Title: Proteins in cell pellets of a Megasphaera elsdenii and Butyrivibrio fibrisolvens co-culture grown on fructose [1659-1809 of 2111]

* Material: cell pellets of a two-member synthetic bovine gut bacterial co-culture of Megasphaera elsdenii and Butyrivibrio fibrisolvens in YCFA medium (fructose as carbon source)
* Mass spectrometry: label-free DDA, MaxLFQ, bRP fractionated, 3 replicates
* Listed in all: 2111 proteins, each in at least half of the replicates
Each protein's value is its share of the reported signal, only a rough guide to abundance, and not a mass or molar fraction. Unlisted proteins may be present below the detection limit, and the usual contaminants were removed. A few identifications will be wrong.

SHI21795.1 (Isopentenyldiphosphate isomerase) from Butyrivibrio fibrisolvens: 36 ppm; SHI43266.1 (Polygalacturonase) from Butyrivibrio fibrisolvens: 36 ppm; AVO73995.1 (dihydropteroate synthase) from Megasphaera elsdenii: 36 ppm; SHI26040.1 (PH domain-containing protein) from Butyrivibrio fibrisolvens: 36 ppm; SHH89737.1 (hypothetical protein SAMN02745229_01118) from Butyrivibrio fibrisolvens: 36 ppm, found in 2 of 3; SHI15297.1 (RNA polymerase sigma factor for flagellar operon FliA) from Butyrivibrio fibrisolvens: 35 ppm; AVO74172.1 (tRNA uridine-5-carboxymethylaminomethyl(34) synthesis GTPase MnmE) from Megasphaera elsdenii: 35 ppm; SHI31401.1 (UDP-glucuronate 4-epimerase) from Butyrivibrio fibrisolvens: 35 ppm; CS4A02G189200.1: 35 ppm; SHI66732.1 (hypothetical protein SAMN02745229_03433) from Butyrivibrio fibrisolvens: 35 ppm, found in 2 of 3; SHI45745.1 (tRNA A37 threonylcarbamoyladenosine dehydratase) from Butyrivibrio fibrisolvens: 35 ppm; SHH45025.1 (ADP-ribose pyrophosphatase YjhB, NUDIX family) from Butyrivibrio fibrisolvens: 35 ppm; SHI17437.1 (flagellar protein FliS) from Butyrivibrio fibrisolvens: 35 ppm; AVO73813.1 (energy-coupling factor transporter ATPase) from Megasphaera elsdenii: 35 ppm; SHJ05297.1 (Putative cell wall binding repeat-containing protein) from Butyrivibrio fibrisolvens: 34 ppm; AVO75236.1 (aminopeptidase) from Megasphaera elsdenii: 34 ppm, found in 2 of 3; SHI04795.1 (hypothetical protein SAMN02745229_01404) from Butyrivibrio fibrisolvens: 34 ppm; SHI96506.1 (Site-specific DNA recombinase) from Butyrivibrio fibrisolvens: 34 ppm, found in 2 of 3.
AVO74276.1 (cyclic pyranopterin monophosphate synthase MoaC) from Megasphaera elsdenii: 34 ppm, found in 2 of 3; SHH43026.1 (nicotinate phosphoribosyltransferase) from Butyrivibrio fibrisolvens: 34 ppm, found in 2 of 3; SHI17812.1 (HDIG domain-containing protein) from Butyrivibrio fibrisolvens: 34 ppm; AVO75321.1 (hypothetical protein C6362_10405) from Megasphaera elsdenii: 34 ppm; SHI15476.1 (flagellar motor switch protein FliN/FliY) from Butyrivibrio fibrisolvens: 34 ppm, found in 2 of 3; SHH53697.1 (shikimate dehydrogenase) from Butyrivibrio fibrisolvens: 34 ppm; SHI82930.1 (Glycosyl hydrolases family 43) from Butyrivibrio fibrisolvens: 34 ppm; SHI59212.1 (riboflavin kinase / FMN adenylyltransferase) from Butyrivibrio fibrisolvens: 34 ppm; SHI24140.1 (GTP-binding protein Era) from Butyrivibrio fibrisolvens: 34 ppm; SHH94460.1 (pyridoxine kinase) from Butyrivibrio fibrisolvens: 34 ppm; SHI59729.1 (1-deoxy-D-xylulose-5-phosphate synthase) from Butyrivibrio fibrisolvens: 34 ppm, found in 2 of 3; SHH84717.1 (alpha-D-xyloside xylohydrolase) from Butyrivibrio fibrisolvens: 33 ppm; SHI84609.1 (chemotaxis protein methyltransferase CheR) from Butyrivibrio fibrisolvens: 33 ppm; AVO75483.1 (septum formation inhibitor Maf) from Megasphaera elsdenii: 33 ppm; SHI92712.1 (ribokinase) from Butyrivibrio fibrisolvens: 33 ppm; SHI27933.1 (Ribosomal protein S18 acetylase RimI) from Butyrivibrio fibrisolvens: 33 ppm; AVO74949.1 (nucleoid-associated protein) from Megasphaera elsdenii: 33 ppm, found in 2 of 3; SHH94327.1 (ribosomal protein S12 methylthiotransferase) from Butyrivibrio fibrisolvens: 33 ppm, found in 2 of 3.
SHI52630.1 (glycerol kinase) from Butyrivibrio fibrisolvens: 33 ppm; SHH43112.1 (FRG domain-containing protein) from Butyrivibrio fibrisolvens: 33 ppm; SHI52765.1 (CubicO group peptidase, beta-lactamase class C family) from Butyrivibrio fibrisolvens: 33 ppm; SHI26989.1 (23S rRNA (cytosine1962-C5)-methyltransferase) from Butyrivibrio fibrisolvens: 33 ppm, found in 2 of 3; AVO74747.1 (hypothetical protein C6362_07295) from Megasphaera elsdenii: 33 ppm; AVO74643.1 (TlyA family rRNA (cytidine-2'-O)-methyltransferase) from Megasphaera elsdenii: 33 ppm; SHI27923.1 (peptide-methionine (S)-S-oxide reductase) from Butyrivibrio fibrisolvens: 33 ppm, found in 2 of 3; AVO73729.1 (enoyl-CoA hydratase/isomerase family protein) from Megasphaera elsdenii: 33 ppm; SHI18782.1 (hypothetical protein SAMN02745229_01973) from Butyrivibrio fibrisolvens: 33 ppm; AVO73582.1 (DNA polymerase I) from Megasphaera elsdenii: 32 ppm; SHI29865.1 (protein of unknown function) from Butyrivibrio fibrisolvens: 32 ppm, found in 2 of 3; AVO74265.1 (putative selenate reductase subunit YgfK) from Megasphaera elsdenii: 32 ppm; SHI03827.1 (NDP-sugar epimerase, includes UDP-GlcNAc-inverting 4,6-dehydratase FlaA1 and capsular polysaccharide biosynthesis protein EpsC) from Butyrivibrio fibrisolvens: 32 ppm, found in 2 of 3; SHI43444.1 (endo-1,4-beta-xylanase) from Butyrivibrio fibrisolvens: 32 ppm; SHI29250.1 (5-bromo-4-chloroindolyl phosphate hydrolysis protein) from Butyrivibrio fibrisolvens: 32 ppm; SHI03297.1 (UDP-glucose 4-epimerase) from Butyrivibrio fibrisolvens: 32 ppm; AVO75021.1 (peptidase M23) from Megasphaera elsdenii: 32 ppm; AVO74628.1 (hypothetical protein C6362_06640) from Megasphaera elsdenii: 32 ppm, found in 2 of 3.
AVO75224.1 (uroporphyrinogen-III C-methyltransferase) from Megasphaera elsdenii: 32 ppm; SHI22226.1 (arabinogalactan oligomer / maltooligosaccharide transport system substrate-binding protein) from Butyrivibrio fibrisolvens: 32 ppm, found in 2 of 3; AVO74746.1 (hypothetical protein C6362_07290) from Megasphaera elsdenii: 32 ppm, found in 2 of 3; AVO73946.1 (desulfoferrodoxin) from Megasphaera elsdenii: 32 ppm, found in 2 of 3; SHI35931.1 (beta-glucosidase) from Butyrivibrio fibrisolvens: 32 ppm, found in 2 of 3; SHI59941.1 (DNA repair protein RecN (Recombination protein N)) from Butyrivibrio fibrisolvens: 32 ppm, found in 2 of 3; CS3A02G107800.1: 32 ppm, found in 2 of 3; SHJ02510.1 (zinc-ribbon domain-containing protein) from Butyrivibrio fibrisolvens: 32 ppm, found in 2 of 3; AVO75118.1 (1,4-alpha-glucan branching protein GlgB) from Megasphaera elsdenii: 31 ppm, found in 2 of 3; SHI11478.1 (Predicted transcriptional regulator) from Butyrivibrio fibrisolvens: 31 ppm, found in 2 of 3; AVO75529.1 (class I SAM-dependent rRNA methyltransferase) from Megasphaera elsdenii: 31 ppm, found in 2 of 3; SHH69265.1 (methyl-accepting chemotaxis protein) from Butyrivibrio fibrisolvens: 31 ppm, found in 2 of 3; AVO74366.1 (MetQ/NlpA family ABC transporter substrate-binding protein) from Megasphaera elsdenii: 31 ppm; SHH46020.1 (homocysteine S-methyltransferase) from Butyrivibrio fibrisolvens: 31 ppm; AVO73982.1 (glutamate synthase large subunit) from Megasphaera elsdenii: 31 ppm, found in 2 of 3; AVO75435.1 (3-oxoacid CoA-transferase) from Megasphaera elsdenii: 31 ppm, found in 2 of 3; SHI94845.1 (hypothetical protein SAMN02745229_03879) from Butyrivibrio fibrisolvens: 31 ppm, found in 2 of 3; SHH48616.1 (5'-deoxynucleotidase) from Butyrivibrio fibrisolvens: 31 ppm.
SHI36521.1 (Membrane protein implicated in regulation of membrane protease activity) from Butyrivibrio fibrisolvens: 31 ppm, found in 2 of 3; SHI71998.1 (fibro-slime domain-containing protein/pilin isopeptide linkage domain-containing protein) from Butyrivibrio fibrisolvens: 31 ppm, found in 2 of 3; SHI11878.1 (tRNA (adenine22-N1)-methyltransferase) from Butyrivibrio fibrisolvens: 31 ppm; AVO73782.1 (lipid A export permease/ATP-binding protein MsbA) from Megasphaera elsdenii: 31 ppm; SHI80781.1 (MoxR-like ATPase) from Butyrivibrio fibrisolvens: 31 ppm; AVO74846.1 (DUF177 domain-containing protein) from Megasphaera elsdenii: 31 ppm, found in 2 of 3; AVO75051.1 (bifunctional (p)ppGpp synthetase/guanosine-3',5'-bis(diphosphate) 3'-pyrophosphohydrolase) from Megasphaera elsdenii: 30 ppm, found in 2 of 3; SHI61891.1 (L-ribulose-5-phosphate 4-epimerase) from Butyrivibrio fibrisolvens: 30 ppm, found in 2 of 3; SHI49161.1 (DNA-binding transcriptional regulator, MarR family) from Butyrivibrio fibrisolvens: 30 ppm, found in 2 of 3; SHH03082.1 (queuine tRNA-ribosyltransferase) from Butyrivibrio fibrisolvens: 30 ppm; SHI15336.1 (chemotaxis protein CheC) from Butyrivibrio fibrisolvens: 30 ppm, found in 2 of 3; SHI03535.1 (Glycosyltransferase involved in cell wall bisynthesis) from Butyrivibrio fibrisolvens: 30 ppm, found in 2 of 3; SHI97882.1 (penicillin-binding protein 1A) from Butyrivibrio fibrisolvens: 30 ppm, found in 2 of 3; SHI20564.1 (Acyl-ACP thioesterase) from Butyrivibrio fibrisolvens: 30 ppm; AVO74068.1 (NUDIX hydrolase) from Megasphaera elsdenii: 30 ppm, found in 2 of 3; SHI23391.1 (anti-sigma B factor antagonist) from Butyrivibrio fibrisolvens: 30 ppm, found in 2 of 3; SHH04023.1 (hypothetical protein SAMN02745229_00064) from Butyrivibrio fibrisolvens: 30 ppm, found in 2 of 3; WP_014016462.1 (DNA mismatch repair endonuclease MutL) from Megasphaera elsdenii: 30 ppm.
AVO74965.1 (hypothetical protein C6362_08510) from Megasphaera elsdenii: 30 ppm, found in 2 of 3; SHH89950.1 (small GTP-binding protein domain-containing protein) from Butyrivibrio fibrisolvens: 30 ppm; SHI50058.1 (DNA polymerase III, epsilon subunit) from Butyrivibrio fibrisolvens: 30 ppm, found in 2 of 3; SHH68683.1 (tRNA (cytidine/uridine-2'-O-)-methyltransferase) from Butyrivibrio fibrisolvens: 30 ppm; AVO75522.1 (rod shape-determining protein MreC) from Megasphaera elsdenii: 30 ppm; AVO73945.1 (glutathione peroxidase) from Megasphaera elsdenii: 30 ppm, found in 2 of 3; AVO73639.1 (SPFH domain-containing protein) from Megasphaera elsdenii: 29 ppm; AVO75591.1 (molybdate ABC transporter substrate-binding protein) from Megasphaera elsdenii: 29 ppm, found in 2 of 3; AVO74992.1 (nitrite/sulfite reductase) from Megasphaera elsdenii: 29 ppm, found in 2 of 3; AVO74499.1 (methylenetetrahydrofolate reductase) from Megasphaera elsdenii: 29 ppm; AVO75094.1 (ATP-dependent chaperone ClpB) from Megasphaera elsdenii: 29 ppm; SHH13067.1 (conserved hypothetical protein, ribA/ribD-fused) from Butyrivibrio fibrisolvens: 29 ppm; SHI25975.1 (TatD DNase family protein) from Butyrivibrio fibrisolvens: 29 ppm, found in 2 of 3; AVO74921.1 (NADH-flavin reductase) from Megasphaera elsdenii: 29 ppm; SHH83063.1 (aspartate carbamoyltransferase) from Butyrivibrio fibrisolvens: 29 ppm; SHH58253.1 (zinc transport system substrate-binding protein) from Butyrivibrio fibrisolvens: 29 ppm; SHI31579.1 (CDP-6-deoxy-D-xylo-4-hexulose-3-dehydrase) from Butyrivibrio fibrisolvens: 29 ppm; SHH58718.1 (Muramoyltetrapeptide carboxypeptidase LdcA (peptidoglycan recycling)) from Butyrivibrio fibrisolvens: 29 ppm.
SHI11674.1 (hypothetical protein SAMN02745229_01513) from Butyrivibrio fibrisolvens: 29 ppm; AVO73724.1 (HTH domain-containing protein) from Megasphaera elsdenii: 29 ppm; SHH07295.1 (hypothetical protein SAMN02745229_00153) from Butyrivibrio fibrisolvens: 29 ppm; AVO73894.1 (C-terminal binding protein) from Megasphaera elsdenii: 29 ppm; SHH85492.1 (L-ascorbate metabolism protein UlaG, beta-lactamase superfamily) from Butyrivibrio fibrisolvens: 29 ppm, found in 2 of 3; AVO74652.1 (ATP-dependent helicase) from Megasphaera elsdenii: 29 ppm; AVO73515.1 (tRNA (N(6)-L-threonylcarbamoyladenosine(37)-C(2))-methylthiotransferase MtaB) from Megasphaera elsdenii: 29 ppm; SHI31753.1 (Glycosyltransferase, catalytic subunit of cellulose synthase and poly-beta-1,6-N-acetylglucosamine synthase) from Butyrivibrio fibrisolvens: 29 ppm; AVO73885.1 (amino acid ABC transporter ATP-binding protein) from Megasphaera elsdenii: 28 ppm, found in 2 of 3; SHI95531.1 (Ca-activated chloride channel family protein) from Butyrivibrio fibrisolvens: 28 ppm, found in 2 of 3; WP_014016182.1 (iron-containing alcohol dehydrogenase) from Megasphaera elsdenii: 28 ppm, found in 2 of 3; WP_014015054.1 (HAD family hydrolase) from Megasphaera elsdenii: 28 ppm, found in 2 of 3; SHH88659.1 (tRNA-2-methylthio-N6-dimethylallyladenosine synthase) from Butyrivibrio fibrisolvens: 28 ppm; SHI45981.1 (Sugar kinase of the NBD/HSP70 family, may contain an N-terminal HTH domain) from Butyrivibrio fibrisolvens: 28 ppm; SHI25432.1 (argininosuccinate synthase) from Butyrivibrio fibrisolvens: 28 ppm, found in 2 of 3; SHI96615.1 (N-6 DNA Methylase) from Butyrivibrio fibrisolvens: 28 ppm, found in 2 of 3; SHI28042.1 (NUDIX domain-containing protein) from Butyrivibrio fibrisolvens: 28 ppm; SHI19987.1 (LacI family transcriptional regulator) from Butyrivibrio fibrisolvens: 28 ppm.
CS3D02G167800.1: 28 ppm; SHI49762.1 (Exodeoxyribonuclease I subunit D) from Butyrivibrio fibrisolvens: 28 ppm; WP_014015345.1 (AAA family ATPase) from Megasphaera elsdenii: 28 ppm, found in 2 of 3; SHH45756.1 (MacB-like periplasmic core domain) from Butyrivibrio fibrisolvens: 28 ppm, found in 2 of 3; AVO74755.1 (hypothetical protein C6362_07345) from Megasphaera elsdenii: 28 ppm, found in 2 of 3; SHI53044.1 (hypothetical protein SAMN02745229_03236) from Butyrivibrio fibrisolvens: 28 ppm, found in 2 of 3; AVO75424.1 (nitroreductase) from Megasphaera elsdenii: 28 ppm, found in 2 of 3; SHH82309.1 (hypothetical protein SAMN02745229_00898) from Butyrivibrio fibrisolvens: 28 ppm, found in 2 of 3; SHI19981.1 (pectinesterase) from Butyrivibrio fibrisolvens: 27 ppm, found in 2 of 3; AVO73679.1 (DUF296 domain-containing protein) from Megasphaera elsdenii: 27 ppm, found in 2 of 3; AVO74264.1 (putative aminohydrolase SsnA) from Megasphaera elsdenii: 27 ppm; SHI25246.1 (ATP-binding cassette, subfamily B) from Butyrivibrio fibrisolvens: 27 ppm, found in 2 of 3; AVO74021.1 (acyl carrier protein) from Megasphaera elsdenii: 27 ppm, found in 2 of 3; SHI17338.1 (radical SAM additional 4Fe4S-binding SPASM domain-containing protein) from Butyrivibrio fibrisolvens: 27 ppm; AVO74345.1 (LacI family transcriptional regulator) from Megasphaera elsdenii: 27 ppm, found in 2 of 3; SHI13950.1 ([FeFe] hydrogenase, group B1/B3) from Butyrivibrio fibrisolvens: 27 ppm, found in 2 of 3; SHI24033.1 (oxaloacetate decarboxylase, beta subunit) from Butyrivibrio fibrisolvens: 27 ppm, found in 2 of 3; AVO73970.1 (L-serine ammonia-lyase, iron-sulfur-dependent, subunit alpha) from Megasphaera elsdenii: 27 ppm, found in 2 of 3.
SHI23160.1 (hypothetical protein SAMN02745229_02248) from Butyrivibrio fibrisolvens: 27 ppm, found in 2 of 3; AVO74385.1 (ATP-dependent protease, Lon family) from Megasphaera elsdenii: 27 ppm; SHI78446.1 (protein of unknown function) from Butyrivibrio fibrisolvens: 27 ppm, found in 2 of 3; AVO73933.1 (cupin domain-containing protein) from Megasphaera elsdenii: 27 ppm, found in 2 of 3; AVO74606.1 (hypothetical protein C6362_06515) from Megasphaera elsdenii: 27 ppm, found in 2 of 3; SHI22509.1 (PD-(D/E)XK nuclease superfamily protein) from Butyrivibrio fibrisolvens: 26 ppm; SHH94768.1 (prepilin-type N-terminal cleavage/methylation domain-containing protein) from Butyrivibrio fibrisolvens: 26 ppm, found in 2 of 3.